**HGFAC, Hepatocyte growth factor activator serine proteases in Canis lupus**

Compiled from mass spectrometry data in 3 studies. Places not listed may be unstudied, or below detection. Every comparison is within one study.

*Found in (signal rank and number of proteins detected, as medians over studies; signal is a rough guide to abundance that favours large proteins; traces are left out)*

- blood plasma — #130 of 220 (1 study)
- cerebrospinal fluid — #470 of 1000 (1 study)
- endothelial colony-forming cells — #2100 of 7200 (1 study)

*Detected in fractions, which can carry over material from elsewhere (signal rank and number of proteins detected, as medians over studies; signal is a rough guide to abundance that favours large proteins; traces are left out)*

- cerebrospinal fluid, depleted of abundant proteins — #330 of 1100 (1 study)

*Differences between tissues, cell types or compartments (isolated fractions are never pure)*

- SEC fraction 3 (EV-enriched) vs intact CSF, in pooled cerebrospinal fluid from dogs: 8.3× lower (n=3)
- SEC fraction 3 vs SEC fraction 5, in pooled cerebrospinal fluid from dogs: 15× lower (n=3)